# Translocating chain-associated membrane protein 1 (TRAM1), Bos taurus

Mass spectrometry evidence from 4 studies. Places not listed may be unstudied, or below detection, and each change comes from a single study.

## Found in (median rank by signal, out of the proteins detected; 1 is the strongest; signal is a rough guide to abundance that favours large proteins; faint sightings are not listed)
* myoblasts; #950 of 4800 (1 study)
* blastocyst; #860 of 2300 (1 study)
* granulosa cells; #2400 of 4100 (1 study)
* kidney; #3700 of 5200 (1 study)